== Protein composition of wild-type Synechocystis sp. PCC 6803 whole cells (1 to 197 of 1184) ==

Whole-cell protein extracts were prepared from the wild-type substrain PCC-M of the unicellular cyanobacterium Synechocystis sp. PCC 6803, grown photoautotrophically in BG11 mineral medium under continuous light. Proteins were digested with trypsin and quantified label-free, with amounts estimated against a spiked reference protein.

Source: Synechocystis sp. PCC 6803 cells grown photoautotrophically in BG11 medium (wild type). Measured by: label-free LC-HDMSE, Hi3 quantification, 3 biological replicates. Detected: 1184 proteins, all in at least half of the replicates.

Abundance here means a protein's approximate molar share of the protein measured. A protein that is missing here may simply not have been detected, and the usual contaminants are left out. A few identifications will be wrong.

rank,gene,description,abundance (ppm)
1,cpcB,C-phycocyanin beta subunit,66000
2,cpcA,C-phycocyanin alpha subunit,55000
3,apcA,Allophycocyanin alpha chain,31000
4,apcB,Allophycocyanin beta chain,29000
5,slr0600,Slr0600 protein,21000
6,chlP,Geranylgeranyl diphosphate reductase,20000
7,slr0605,Slr0605 protein,18000
8,cpcC1,"Phycobilisome 32.1 kDa linker polypeptide, phycocyanin-associated, rod 1",17000
9,cbbS,Ribulose bisphosphate carboxylase small subunit,12000
10,slr1841,Slr1841 protein,11000
11,cbbL,Ribulose bisphosphate carboxylase large chain,11000
12,psaD,Photosystem I reaction center subunit II,11000
13,cpcG,Phycobilisome rod-core linker polypeptide CpcG,10000
14,psaF,Photosystem I reaction center subunit III,10000
15,psaA,Photosystem I P700 chlorophyll a apoprotein A1,9300
16,petE,Plastocyanin,9200
17,apcE,Phycobiliprotein ApcE,9100
18,tuf,Elongation factor Tu,9000
19,ccmM,Carboxysome assembly protein CcmM,8200
20,psaL,Photosystem I reaction center subunit XI,7900
21,sll1338,Sll1338 protein,7900
22,atpD,ATP synthase subunit beta,7700
23,rplL,Large ribosomal subunit protein bL12,7600
24,psaC,Photosystem I iron-sulfur center,7600
25,glnA,Glutamine synthetase,7000
26,psbV,Photosystem II extrinsic protein V,6900
27,psaE,Photosystem I reaction center subunit IV,6700
28,psbU,Photosystem II extrinsic protein U,6700
29,slr1908,Slr1908 protein,6400
30,cpcD,"Phycobilisome 8.9 kDa linker polypeptide, phycocyanin-associated, rod",6000
31,psaB,Photosystem I P700 chlorophyll a apoprotein A2,5900
32,cpcC2,"Phycobilisome 32.1 kDa linker polypeptide, phycocyanin-associated, rod 2",5700
33,psbC,Photosystem II CP43 reaction center protein,5500
34,gap2,Glyceraldehyde-3-phosphate dehydrogenase 2,5400
35,nrtA/cmpA,Nitrate/nitrite binding protein NrtA,5300
36,apcC,"Phycobilisome 7.8 kDa linker polypeptide, allophycocyanin-associated, core",5300
37,psbO,Photosystem II extrinsic protein O,5200
38,atpA,ATP synthase subunit alpha,5200
39,psbB,Photosystem II CP47 reaction center protein,5100
40,amiC,Negative aliphatic amidase regulator,5000
41,groEL1,Chaperonin GroEL 1,4900
42,groES,Co-chaperonin GroES,4600
43,slr2094,"D-fructose 1,6-bisphosphatase class 2/sedoheptulose 1,7-bisphosphatase",4500
44,psbA2/psbA1,Photosystem II protein D1 2,4500
45,sll1621,Peroxiredoxin sll1621,4400
46,sodB,Superoxide dismutase [Fe],4300
47,tktA,Transketolase,4300
48,slr1198,Rehydrin,4300
49,psbD,Photosystem II D2 protein,4000
50,ccmK2,Carboxysome shell protein CcmK2,4000
51,sll1873,Sll1873 protein,3900
52,fbaA,Fructose-bisphosphate aldolase class 2,3900
53,glnB,Nitrogen regulatory protein P-II,3900
54,apcD,Allophycocyanin subunit alpha-B,3800
55,groEL2,Chaperonin GroEL 2,3600
56,trxA,Thioredoxin,3600
57,apcF,Allophycocyanin subunit beta-18,3500
58,dnaK2,Chaperone protein DnaK2,3400
59,ccmK1,Carboxysome shell protein CcmK1,3400
60,hup,DNA-binding protein HU,3400
61,petH,Ferredoxin--NADP reductase,3400
62,sll0359,Sll0359 protein,3300
63,psbE,Cytochrome b559 subunit alpha,3300
64,alaS,Alanine--tRNA ligase,3100
65,ycf4,Photosystem I assembly protein Ycf4,3100
66,sll0822,Sll0822 protein,3100
67,slr1963,Orange carotenoid-binding protein,3000
68,ilvC,Ketol-acid reductoisomerase (NADP(+)),3000
69,menB,1_4-dihydroxy-2-naphthoyl-CoA synthase,2900
70,rplE,Large ribosomal subunit protein uL5,2900
71,slr0483,Slr0483 protein,2800
72,pilT,Twitching mobility protein,2800
73,pgk,Phosphoglycerate kinase,2700
74,ndhK1,NAD(P)H-quinone oxidoreductase subunit K 1,2500
75,prk,Phosphoribulokinase,2500
76,rplW,Large ribosomal subunit protein uL23,2400
77,mrgA,Protein MrgA,2400
78,rpsP,Small ribosomal subunit protein bS16,2400
79,rplI,Large ribosomal subunit protein bL9,2300
80,sll1130,Sll1130 protein,2300
81,rplA,Large ribosomal subunit protein uL1,2300
82,sll0654,Alkaline phosphatase,2300
83,fusA,Elongation factor G 1,2300
84,petA,Cytochrome f,2300
85,rplF,Large ribosomal subunit protein uL6,2200
86,rpsG,Small ribosomal subunit protein uS7,2200
87,slr0244,Slr0244 protein,2200
88,rpsE,Small ribosomal subunit protein uS5,2200
89,ppa,Inorganic pyrophosphatase,2100
90,psb27,Photosystem II lipoprotein Psb27,2000
91,pstS,Phosphate-binding protein,2000
92,rpsB,Small ribosomal subunit protein uS2,2000
93,rpsJ,Small ribosomal subunit protein uS10,2000
94,sll0529,Sll0529 protein,1900
95,serS,Serine--tRNA ligase,1900
96,ssl3364,Ssl3364 protein,1900
97,rpmC,Large ribosomal subunit protein uL29,1900
98,rplB,Large ribosomal subunit protein uL2,1900
99,rps1A,Small ribosomal subunit protein bS1A,1800
100,petC2,Cytochrome b6-f complex iron-sulfur subunit 2,1800
101,rpsR,Small ribosomal subunit protein bS18,1800
102,rpoA,DNA-directed RNA polymerase subunit alpha,1700
103,pnp,Polyribonucleotide nucleotidyltransferase,1700
104,rpsI,Small ribosomal subunit protein uS9,1700
105,rplC,Large ribosomal subunit protein uL3,1700
106,psbQ,CyanoQ,1700
107,rbpA,Putative RNA-binding protein RbpA,1700
108,atpG,ATP synthase gamma chain,1700
109,atpC,ATP synthase epsilon chain,1700
110,psb28,Photosystem II reaction center Psb28 protein,1600
111,rpsM,Small ribosomal subunit protein uS13,1600
112,rplM,Large ribosomal subunit protein uL13,1600
113,slr1847,Nucleoid-associated protein slr1847,1600
114,serA,D-3-phosphoglycerate dehydrogenase,1600
115,sll1559,Soluble hydrogenase 42 kD subunit,1600
116,bfrA,Bacterial ferritin,1600
117,rpoC1,DNA-directed RNA polymerase subunit gamma,1600
118,slr0583,Slr0583 protein,1600
119,ahcY,Adenosylhomocysteinase,1600
120,slr0651,Slr0651 protein,1500
121,slr0073,Sensory transduction histidine kinase,1500
122,eno,Enolase,1500
123,hpf,Ribosome hibernation promotion factor,1500
124,rpsC,Small ribosomal subunit protein uS3,1500
125,atpF,ATP synthase subunit b,1500
126,tig,Trigger factor,1500
127,slr0923,Probable small ribosomal subunit protein cS23,1500
128,slr1251,Peptidyl-prolyl cis-trans isomerase slr1251,1500
129,rplK,Large ribosomal subunit protein uL11,1400
130,slr1852,Slr1852 protein,1400
131,sll1106,Sll1106 protein,1400
132,slr1261,Uncharacterized protein slr1261,1400
133,rplO,Large ribosomal subunit protein uL15,1400
134,rpoB,DNA-directed RNA polymerase subunit beta,1400
135,gpx2,Hydroperoxy fatty acid reductase Gpx2,1400
136,atpF2,ATP synthase subunit b',1300
137,rplR,Large ribosomal subunit protein uL18,1300
138,hemF,Oxygen-dependent coproporphyrinogen-III oxidase,1300
139,guaB,IMP dehydrogenase subunit,1300
140,tsf,Elongation factor Ts,1300
141,hemE,Uroporphyrinogen decarboxylase,1300
142,slr0476,Slr0476 protein,1300
143,rplX,Large ribosomal subunit protein uL24,1300
144,rplU,Large ribosomal subunit protein bL21,1300
145,ndhH,NAD(P)H-quinone oxidoreductase subunit H,1300
146,rpsH,Small ribosomal subunit protein uS8,1300
147,ndk,Nucleoside diphosphate kinase,1300
148,hemL,"Glutamate-1-semialdehyde 2,1-aminomutase",1200
149,cynS,Cyanate hydratase,1200
150,vipp1,Membrane-associated protein Vipp1,1200
151,gnd,"6-phosphogluconate dehydrogenase, decarboxylating",1200
152,rplN,Large ribosomal subunit protein uL14,1200
153,sll0227,Probable peptidyl-prolyl cis-trans isomerase sll0227,1200
154,slr0821,Putative sulfur carrier protein slr0821,1200
155,rplP,Large ribosomal subunit protein uL16,1200
156,odhB,Dihydrolipoamide acetyltransferase component of pyruvate dehydrogenase complex,1200
157,grpE,Protein GrpE,1100
158,rpsD,Small ribosomal subunit protein uS4,1100
159,sll0877,Sll0877 protein,1100
160,guaA,GMP synthase [glutamine-hydrolyzing],1100
161,metK,S-adenosylmethionine synthase,1100
162,rpsK,Small ribosomal subunit protein uS11,1100
163,cpcL,Photosystem I-associated linker protein CpcL,1100
164,rplV,Large ribosomal subunit protein uL22,1100
165,petB,Cytochrome b6,1100
166,purC,Phosphoribosylaminoimidazole-succinocarboxamide synthase,1100
167,acpP,Acyl carrier protein,1100
168,hemB,Delta-aminolevulinic acid dehydratase,1100
169,hofG,General secretion pathway protein G,1100
170,rpoC2,DNA-directed RNA polymerase subunit beta',1000
171,slr0420,Slr0420 protein,1000
172,rplY,Large ribosomal subunit protein bL25,1000
173,rpsO,Small ribosomal subunit protein uS15,1000
174,moeB,Molybdopterin biosynthesis MoeB protein,1000
175,argG,Argininosuccinate synthase,1000
176,slr0552,Slr0552 protein,1000
177,bfrB,Bacterioferritin BfrB,1000
178,rplD,Large ribosomal subunit protein uL4,1000
179,rpsQ,Small ribosomal subunit protein uS17,1000
180,atpH,ATP synthase subunit delta,1000
181,sat,Sulfate adenylyltransferase,990
182,glgC,Glucose-1-phosphate adenylyltransferase,960
183,clpR,Putative ATP-dependent Clp protease proteolytic subunit-like,950
184,petD,Cytochrome b6-f complex subunit 4,940
185,ssl2874,Putative regulatory protein ssl2874,940
186,slr0193,RNA-binding protein,940
187,efp,Elongation factor P,940
188,rpsS,Small ribosomal subunit protein uS19,930
189,rpsL,Small ribosomal subunit protein uS12,930
190,sqdB,Sulfolipid biosynthesis protein SqdB,920
191,ssr2998,Ssr2998 protein,920
192,frr,Ribosome-recycling factor,910
193,slr1160,Slr1160 protein,900
194,glyA,Serine hydroxymethyltransferase,900
195,por,Light-dependent protochlorophyllide reductase,880
196,slr1196,Slr1196 protein,870
197,rpmA,Large ribosomal subunit protein bL27,870

The most abundant proteins are the phycocyanin and allophycocyanin subunits of the light-harvesting phycobilisome, followed by Rubisco, photosystem I and II subunits, plastocyanin and ATP synthase. This is expected for a photosynthetic cyanobacterium growing in light. Carboxysome proteins such as CcmM and CcmK2 and the nitrate-binding protein NrtA also rank high. Values are each protein's share of the total quantified protein, not absolute amounts.